Title: TESC (Calcineurin B homologous protein 3), Homo sapiens

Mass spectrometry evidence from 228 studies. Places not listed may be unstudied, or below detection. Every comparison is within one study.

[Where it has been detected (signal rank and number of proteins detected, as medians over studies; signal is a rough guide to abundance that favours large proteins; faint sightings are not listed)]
- bone marrow reticulocytes | no. 490 of 1700 (1 study)
- HEL cells | no. 900 of 5500 (1 study)
- urinary bladder | no. 1100 of 4600 (1 study)
- neutrophils | no. 1100 of 3800 (2 studies, 710 to 1500)
- LOUCY cells | no. 1100 of 3600 (1 study)
- enteroids | no. 1500 of 6300 (1 study)
- OE19 cells | no. 1100 of 3200 (1 study)
- A549-ACE2 cells | no. 1500 of 5700 (1 study)
- adipose tissue mast cells | no. 1100 of 3000 (1 study)
- COR-L24 cells | no. 1900 of 8500 (1 study)
- jejunal enteroids | no. 1700 of 6700 (1 study)
- A549-ACE2 cells (Homo sapiens with Severe acute respiratory syndrome-related coronavirus) | no. 1500 of 5700 (1 study)
- reticulocytes | no. 700 of 1200 (1 study)
- skin mast cells | no. 1100 of 2900 (1 study)
- NB4 cells | no. 1500 of 4900 (2 studies, 1400 to 1500)
- CD4+ T cells | no. 1900 of 7700 (1 study)
- A549-ACE2 cells (Homo sapiens with Severe acute respiratory syndrome coronavirus 2) | no. 1700 of 5700 (1 study)
- blood platelets | no. 1300 of 3200 (3 studies, 960 to 2600)
- MOLM-13 cells | no. 1800 of 6600 (2 studies, 990 to 2600)
- TEX cells | no. 1900 of 6800 (1 study)
- AGS cells | no. 1700 of 5300 (3 studies, 1500 to 3100)
- platelets | no. 1400 of 3500 (5 studies, 1100 to 1900)
- Calu-3 cells | no. 2100 of 7400 (2 studies, 990 to 3200)
- Calu-3 cells (Homo sapiens with Severe acute respiratory syndrome coronavirus 2) | no. 2100 of 7400 (4 studies, 1000 to 3500)
- pancreatic tumor epithelium | no. 1400 of 3200 (1 study)
- OCI-AML5 cells | no. 1900 of 5900 (1 study)
- OCI-AML3 cells | no. 1800 of 5200 (2 studies, 1800 to 1900)
- NUGC cells | no. 1200 of 2200 (1 study)
- HT-29 cells | no. 2200 of 7500 (5 studies, 1600 to 5100)
- bile duct | no. 1800 of 4600 (1 study)
- low-density neutrophils | no. 1500 of 3200 (1 study)
- A549 cells (Homo sapiens with Severe acute respiratory syndrome coronavirus 2) | no. 1600 of 3600 (1 study)
- Merkel cell carcinoma xenograft tumor (Homo sapiens with Mus musculus) | no. 2800 of 11000 (1 study)
- cerebral cortex | no. 2000 of 5500 (3 studies, 1900 to 3700)
- PLB-985 cells | no. 2100 of 5900 (1 study)
- exocrine pancreas parenchyma | no. 2200 of 5900 (1 study)
- U937 cells | no. 2100 of 5400 (6 studies, 1300 to 2800)
- MV4-11 cells | no. 2200 of 6000 (5 studies, 1400 to 2500)
- pancreas | no. 2300 of 6200 (3 studies, 1600 to 3100)
- perirhinal cortex | no. 2100 of 4900 (1 study)
- KG-1a cells | no. 2300 of 6000 (1 study)
- HMy2.C1R cells | no. 2600 of 7700 (1 study)
- PL-21 cells | no. 2300 of 5700 (1 study)
- vertebra | no. 2300 of 5700 (1 study)
- pelvis | no. 2200 of 5400 (1 study)
- UT-7 cells | no. 2400 of 5900 (1 study)
- germinal vesicle oocytes | no. 2400 of 6000 (1 study)
- A549 cells (Homo sapiens with Simian adenovirus Y25 with Severe acute respiratory syndrome coronavirus 2) | no. 2500 of 6400 (1 study)
- blood | no. 1800 of 3400 (1 study)
- skin-derived mast cells | no. 2000 of 4100 (1 study)
- HL-60 cells | no. 2400 of 5700 (3 studies, 610 to 3100)
- MD55A3 cells | no. 2800 of 7700 (1 study)
- substantia nigra | no. 2300 of 5000 (2 studies, 1700 to 2800)
- SNU-423 cells | no. 2600 of 6600 (1 study)
- A549 cells | no. 2600 of 6700 (18 studies, middle half 2300 to 3100)
- Hep3B2.1-7 cells | no. 2600 of 6600 (1 study)
- LP-1 cells | no. 2900 of 8100 (1 study)
- U1 cells (Homo sapiens with Human immunodeficiency virus 1) | no. 2600 of 6400 (1 study)
- colorectal cancer organoids | no. 2600 of 6300 (2 studies, 1900 to 3300)
- prefrontal cortex | no. 3000 of 8500 (1 study)
- LS1034 cells | no. 3000 of 7900 (1 study)
- SET-2 cells | no. 2600 of 5900 (1 study)
- CD8+ CAR-T cells | no. 2700 of 6400 (1 study)
- entorhinal cortex | no. 2300 of 4800 (1 study)
- CA1 region of hippocampus | no. 2500 of 5300 (1 study)
- RERF-LC-KJ cells | no. 2000 of 3300 (1 study)
- KG-1 cells | no. 2700 of 6000 (1 study)
- 2-cell embryo | no. 2700 of 6100 (1 study)
- MM.1S cells | no. 2900 of 7000 (3 studies, 1200 to 4900)
- exocrine pancreas | no. 2700 of 5800 (2 studies, 2500 to 2900)
- myocardium | no. 1900 of 2800 (1 study)
- patient-derived tumoroids | no. 2900 of 6600 (1 study)
- blood neutrophils | no. 2200 of 3900 (4 studies, 1800 to 2700)
- SIG-M5 cells | no. 2800 of 5800 (1 study)
- intestinal epithelial cell monolayers | no. 2700 of 5500 (1 study)
- brain | no. 2300 of 3800 (1 study)
- HCT-15 cells | no. 2800 of 5900 (2 studies, 2300 to 3400)
- K562 cells | no. 3000 of 6500 (10 studies, middle half 2700 to 3900)
- HepG2 cells | no. 3300 of 8000 (10 studies, middle half 2700 to 4400)
- occipital cortex | no. 2300 of 3800 (1 study)
- sperm | no. 2600 of 5000 (3 studies, 2600 to 2800)
- esophagus | no. 2900 of 5800 (3 studies, 620 to 2900)
- MUTZ-3 cells | no. 2500 of 4200 (1 study)
- lung tumor | no. 3200 of 6800 (2 studies, 2700 to 3600)
- motor cortex | no. 2100 of 3000 (1 study)
- OCI-AML2 cells | no. 2800 of 5200 (2 studies, 2600 to 3000)
- P12-ICHIKAWA cells | no. 2200 of 3300 (1 study)
- premotor cortex | no. 2400 of 3700 (1 study)
- Kasumi-1 cells | no. 2800 of 5200 (2 studies, 1800 to 3800)
- A549 cells (Homo sapiens with Influenza A virus) | no. 3300 of 7100 (4 studies, 2000 to 5700)
- Huh7 cells | no. 3700 of 9000 (4 studies, 3300 to 4000)
- SKM-1 cells | no. 3100 of 6000 (1 study)
- RC-K8 cells | no. 3600 of 7800 (1 study)
- iPSC-derived macrophages | no. 3500 of 7200 (2 studies, 2500 to 4400)
- vertebra bone marrow | no. 3000 of 5400 (1 study)
- peripheral blood mononuclear cells | no. 3300 of 6300 (3 studies, 1400 to 3500)
- pheochromocytoma cells | no. 2500 of 3600 (1 study)
- right atrium | no. 3000 of 5200 (2 studies, 2900 to 3100)
- frontal cortex | no. 3100 of 5500 (2 studies, 2000 to 4100)
- hippocampus | no. 2900 of 5000 (2 studies, 2800 to 3100)
- mobilized peripheral blood CD34+ cells | no. 3800 of 8300 (1 study)
- EOL-1 cells | no. 3200 of 5900 (1 study)
- pelvis bone marrow | no. 3100 of 5500 (1 study)
- MEG-01 cells | no. 3600 of 7300 (2 studies)
- A549-hACE2 cells (Homo sapiens with Severe acute respiratory syndrome coronavirus 2) | no. 3500 of 6700 (1 study)
- skull | no. 3000 of 5100 (1 study)
- pancreatic stroma | no. 3100 of 5300 (1 study)
- parietal cortex | no. 2600 of 3700 (1 study)
- A549 cells (Homo sapiens with Influenza B virus) | no. 3100 of 5300 (1 study)
- colon organoids | no. 3700 of 7500 (1 study)
- RKO cells | no. 3700 of 7400 (1 study)
- left ventricle | no. 3200 of 5600 (4 studies, 2600 to 4100)
- A549-hACE2 cells | no. 3500 of 6700 (1 study)
- leukemic stem/progenitor cells | no. 3800 of 7800 (1 study)
- T-ALL cells | no. 3800 of 7500 (1 study)
- pancreatic islets | no. 3300 of 5800 (2 studies, 2300 to 4400)
- lymphoma cell lines | no. 4200 of 9100 (1 study)
- peripheral blood leukemia cells | no. 3300 of 5600 (1 study)
- MOLT-4 cells | no. 3300 of 5600 (2 studies, 3200 to 3500)
- temporal cortex | no. 3300 of 5300 (1 study)
- LS180 cells | no. 4700 of 11000 (1 study)
- H460 cells | no. 3700 of 6500 (1 study)
- Caco-2 cells (Homo sapiens with Severe acute respiratory syndrome coronavirus 2) | no. 3900 of 7400 (1 study)
- HEL92.1.7 cells | no. 3500 of 5800 (1 study)
- SW1463 cells | no. 4300 of 8600 (1 study)
- left atrium | no. 3400 of 5300 (1 study)
- SW620 cells | no. 3800 of 6500 (3 studies, 2000 to 4200)
- Caco-2 cells | no. 4000 of 7400 (1 study)
- HEK293 cells | no. 4400 of 8900 (3 studies, 1900 to 7300)
- ME-1 cells | no. 3600 of 5800 (1 study)
- iPSC-derived midbrain progenitor cells | no. 3900 of 6700 (1 study)
- A375 cells | no. 4100 of 7400 (2 studies, 4000 to 4100)
- gastric cancer cell lines | no. 4100 of 7500 (1 study)
- TT cells | no. 4300 of 8100 (1 study)
- white matter | no. 4100 of 6900 (1 study)
- intestinal organoid monolayers (Homo sapiens with microbial community) | no. 4000 of 6300 (1 study)
- SW480 cells | no. 4500 of 7900 (3 studies, 4000 to 5100)
- AML cells | no. 3900 of 6000 (1 study)
- ML-2 cells | no. 3900 of 5800 (1 study)
- DLD-1 cells | no. 5000 of 9300 (2 studies, 4000 to 5900)
- Jurkat cells | no. 4700 of 8100 (4 studies, 3000 to 5800)
- KYSE-270 cells | no. 4800 of 8300 (1 study)
- colon cancer cells | no. 4100 of 6100 (1 study)
- iPSC-derived microglia | no. 4300 of 6500 (1 study)
- hESC-derived organoids | no. 4500 of 7200 (1 study)
- pancreatic tumor | no. 4900 of 8200 (2 studies, 4700 to 5100)
- pancreatic neuroendocrine neoplasm | no. 4700 of 7000 (1 study)
- KBM-7 cells | no. 5100 of 7500 (1 study)
- induced pluripotent stem cells | no. 5500 of 8800 (2 studies, 4900 to 6200)
- microglia | no. 5000 of 7200 (1 study)
- breast | no. 5100 of 7300 (1 study)
- OPM-2 cells | no. 5500 of 8100 (1 study)
- HCT116 cells | no. 5400 of 7800 (3 studies, 4200 to 7200)
- iPSC-derived cardiomyocytes | no. 6600 of 11000 (1 study)
- lung | no. 5900 of 8800 (1 study)
- JJN-3 cells | no. 5800 of 8400 (1 study)
- T-REx-293 cells | no. 6200 of 8900 (1 study)

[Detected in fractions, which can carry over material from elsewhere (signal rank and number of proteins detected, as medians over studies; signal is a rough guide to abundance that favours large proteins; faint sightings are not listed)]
- TOM-1 cells, cell surface | no. 450 of 2300 (1 study)
- ARH-77 cells, cell surface | no. 700 of 2500 (1 study)
- cerebral cortex, microvessels | no. 1100 of 6100 (1 study)

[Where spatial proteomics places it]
- plasma membrane | HEK293 cells
- cytosol | A549 cells

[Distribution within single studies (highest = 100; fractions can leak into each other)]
- stomach cancer cell lines 100, large intestine cancer cell lines 79, biliary tract cancer cell lines 76, haematopoietic and lymphoid cancer cell lines 45, down to autonomic ganglia cancer cell lines 8
- MCF7 cells 100, HCC1419 cells 64, SUM149PT cells 41, CAL-51 cells 40, down to MDA-MB-157 cells 33
- SUM185PE cells 100, MDA-MB-231 cells 22, HCC1599 cells 21, HCC2157 cells 21, down to MDA-MB-453 cells 19
- TOM-1 cells cell surface 100, BV-173 cells cell surface 8, RS4;11 cells cell surface 4, KOPN-8 cells cell surface 4
- NB4 cells 100, U-937 cells 97, OCI-AML3 cells 78, OCI-AML5 cells 72, down to Mono-Mac-6 cells 4
- SH-4 cells 100, A375 cells 44, SK-MEL-1 cells 11, G-361 cells 7, down to SK-MEL-3 cells 6
- TALL-104 cells 100, COG-LL-394h cells 76, DND-41 cells 73, P12-ICHIKAWA cells 71, down to SEM cells 12
- COR-L24 cells 100, TT cells 22, KYSE-270 cells 14
- Hep3B cells 100, PLC/PRF/5 cells 75, Huh7 cells 30, HepG2 cells 25, down to HuH-6 cells 3
- A549 cells 100, HepG2 cells 72, K562 cells 17, RKO cells 10, down to HEK293 cells 2
- Hep3B cells 100, PLC/PRF/5 cells 75, Huh7 cells 30, HepG2 cells 25, down to Huh-6 cells 3
- bone marrow reticulocytes 100, reticulocytes 28

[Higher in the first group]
- EBV infection (7 days) vs uninfected, in primary B cells isolated from human peripheral blood and cultured: 2.8× (n=3)
- EBV infection (14 days) vs uninfected, in primary B cells isolated from human peripheral blood and cultured: 3.7× (n=3)
- 7 days storage vs immediate processing, citrate tube, in large extracellular vesicles isolated from blood plasma of healthy adults: quantified only in Citrate 7 d (n=3)
- bone marrow (immature) reticulocytes vs circulating reticulocytes, in human bone marrow reticulocytes vs human circulating reticulocytes isolated from peripheral blood: 3.5× (n=4)
- SARS-CoV-2 infection (24 h) vs mock, in human Calu-3 cells: 1.3× (n=3)
- 7 h after BCR stimulation vs before stimulation, in primary chronic lymphocytic leukemia B cells from peripheral blood of patients, cultured ex vivo: 6.5× (n=6)
- 12 h after BCR stimulation vs before stimulation, in primary chronic lymphocytic leukemia B cells from peripheral blood of patients, cultured ex vivo: 6.3× (n=6)
- 24 h after BCR stimulation vs before stimulation, in primary chronic lymphocytic leukemia B cells from peripheral blood of patients, cultured ex vivo: 3.3× (n=6)
- 48 h after BCR stimulation vs before stimulation, in primary chronic lymphocytic leukemia B cells from peripheral blood of patients, cultured ex vivo: 4× (n=6)
- 96 h after BCR stimulation vs before stimulation, in primary chronic lymphocytic leukemia B cells from peripheral blood of patients, cultured ex vivo: 8.1× (n=6)
- BRG1 knockout after 8 months vs early time point, in human HCT116 colorectal cancer cells: 1.5× (n=2)
- MG132 vs DMSO in cysteine-free medium, in human HEK293T cells: 1.9× (n=4)
- iPSC 201B7 vs parental dermal fibroblasts, in human induced pluripotent stem cells 201B7 vs human dermal fibroblasts HDF1388 in culture: quantified only in iPSC (n=3)
- day 60 vs day 5 of maturation, cTnC D65A mutant, in human iPSC-derived cardiomyocytes: quantified only in D65A day 60 flat (n=3)
- MYLIP knockdown vs non-targeting control, in lysosomes isolated by Lyso-IP from human K562 CRISPRi cells (total lysosomal extract): 1.4× (n=3)
- ATP6V1E1 knockdown vs non-targeting control, in lysosomes isolated by Lyso-IP from human K562 CRISPRi cells (total lysosomal extract): 1.6× (n=3)
- EZH2 inhibitor vs DMSO, in human OCI-Ly18 diffuse large B cell lymphoma cells: 7.4× (n=4)
- DOT1L inhibitor plus EZH2 inhibitor vs DMSO, in human OCI-Ly18 diffuse large B cell lymphoma cells: 2.5× (n=4)
- day 59 duct-like organoids vs day 13 pancreatic progenitors, in pancreatic cells differentiated in vitro from human embryonic stem cell line HUES8: 3.1× (n=3)
- olaparib plus abiraterone (24 h) vs untreated, in patient-derived organoids from metastatic prostate cancer (line B110L): 1.6× (n=2)
- SW620 vs SW480 cells, in human SW620 colorectal adenocarcinoma cells vs human SW480 colorectal adenocarcinoma cells: 2.6× (n=3)
- 1 nM R1881 for 28 h vs DMSO, in human VCaP prostate cancer cells after 2 days in hormone-deprived medium: 5.4× (n=3)
- reconditioning with whole blood vs decellularized, in tissue-engineered human veins: 2.4× (n=15)

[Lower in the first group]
- CR-1-31-B (10 nM, 36 h) vs DMSO, in human A375 melanoma cells: 2.4× (n=4)
- BRAF-inhibitor-resistant A375R vs parental A375, both DMSO-treated, in BRAF-inhibitor-resistant human A375R melanoma cells selected with PLX4032 vs human A375 melanoma cells: 2× (n=4)
- bleomycin (60 ug/mL, 72 h) vs DMSO control, in human A549 lung adenocarcinoma cells: 1.8× (n=5)
- cisplatin vs dimethylformamide vehicle, in human A549 lung carcinoma cells: 1.7× (n=5)
- TGS1 knockdown vs control shRNA, in human acute myeloid leukaemia cells: 1.8× (n=3)
- triple-negative breast tumor vs matched adjacent non-tumor tissue, in surgically resected breast tissue from patients with triple-negative breast cancer: 3.4× (n=9)
- differentiated cells vs stem cells, in differentiated epithelial cells of human colon organoids grown in vitro vs stem cells of human colon organoids grown in vitro: 2.6× (n=3)
- interferon gamma (600 ng/ml, 48 h) vs DMSO vehicle control, in colorectal cancer patient-derived organoid cells expanded in culture: 1.8× (n=3)
- embryoid body differentiation vs undifferentiated stem cells, in embryoid bodies differentiated from human H9 embryonic stem cells vs human H9 embryonic stem cells: 2.1× (n=3)
- embryoid body differentiation vs undifferentiated stem cells, in embryoid bodies differentiated from human HS980 embryonic stem cells vs human HS980 embryonic stem cells: 1.5× (n=3)
- Barrett's esophagus vs normal esophagus, in esophageal biopsies from humans: 5.5× (n=5)
- E326K GCase overexpression vs empty vector, in human Flp-In T-REx HEK293 cells inducibly expressing V5-FLAG-tagged GCase or empty vector: 1.5× (n=2)
- chronic heat stress 39 °C for 1 day vs 37 °C, Hsp90α knockout, in human HEK293T cells: 1.6× (n=3)
- basal-out suspension culture vs Matrigel culture, both in differentiation medium for 6 days, in human jejunal enteroids derived from adult stem cells: 6.3× (n=4)
- apical-out suspension culture vs Matrigel culture, both in differentiation medium for 6 days, in human jejunal enteroids derived from adult stem cells: 4.5× (n=4)
- 10-fold excess cysteine vs complete medium (24 h), in human K562 cells: 1.6× (n=4)
- squamous cell carcinoma vs adenocarcinoma, in early-stage non-small cell lung cancer tumours: 1.9× (n=32)
- large cell carcinoma vs adenocarcinoma, in early-stage non-small cell lung cancer tumours: 1.6× (n=22)
- IFNγ (250 U/ml, 48 h) vs untreated, in human MD55A3 melanoma cells: 4.6× (n=2)
- 100 nM crenolanib vs DMSO control, in extracellular vesicles secreted by human MOLM-14 acute myeloid leukemia cells: 1.4× (n=3)
- 10 nM crenolanib plus 50 nM HPI-1 vs DMSO control, in extracellular vesicles secreted by human MOLM-14 acute myeloid leukemia cells: 1.4× (n=3)
- 100 nM IMP1088 for 18 h vs DMSO, in membrane proteins enriched by Triton X-114 phase separation from human P493-6 cells: 2.3× (n=4)
- signet ring carcinoma cells vs non-cancerous epithelial cells, in laser-microdissected cells from formalin-fixed prostate tissue of a patient with signet ring cell carcinoma: 5.3× (n=3)
- hypoxia vs normoxia, both at pH 7.4, in human SW1222 colorectal cancer cells: 2.5× (n=3)
- hypoxia vs normoxia, both at pH 6.4, in human SW1222 colorectal cancer cells: 2.5× (n=3)
- PMA-differentiated M0 macrophages vs undifferentiated THP-1 monocytes, in PMA-differentiated human THP-1 macrophages vs human THP-1 cells: quantified only in THP-1 monocytes (n=3)
- prostratin vs untreated, in human U1 promonocytic cells latently infected with HIV-1: 1.3× (n=3)
- DON vs untreated, in human U1 promonocytic cells latently infected with HIV-1: 1.3× (n=3)
- prostratin vs untreated, in human U937 promonocytic cells: 1.4× (n=3)

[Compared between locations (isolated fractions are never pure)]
- density fraction 8 vs fraction 1, in extracellular vesicles isolated by density gradient from postmortem brain tissue of individuals with Alzheimer's disease: 2.4× lower (n=5)
- isolated cerebral vessels vs bulk cortical tissue, in cortical brain tissue of healthy adult humans: 27× higher (n=4)
- ductal organoids vs exocrine tissue, in Homo sapiens: 3.4× higher (n=2)
- islets vs exocrine tissue, non-pregnant, in Homo sapiens: 1.8× lower (n=6)